fkbp8 – peptidylprolyl isomerase, Danio rerio

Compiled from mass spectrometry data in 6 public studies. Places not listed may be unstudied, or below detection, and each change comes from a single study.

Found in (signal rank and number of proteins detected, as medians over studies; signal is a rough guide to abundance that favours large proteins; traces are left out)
- embryo [rank 740 of 3800 (1 study)]
- sperm [rank 1500 of 4700 (1 study)]
- larval trunk [rank 2200 of 6800 (1 study)]
- ventricle [rank 2000 of 5000 (1 study)]
- atrium [rank 2200 of 5300 (1 study)]
- liver [rank 3100 of 5200 (1 study)]
- PAC2 cells [rank 3400 of 6400 (1 study)]

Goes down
- day 28 (late stationary phase) vs day 4 (early exponential phase), in zebrafish PAC2 embryonic cell line cultured cells: 1.8-fold (n=3)
- day 18 (early stationary phase) vs day 7 (mid-exponential phase), in zebrafish PAC2 embryonic cell line cultured cells: 1.7-fold (n=3)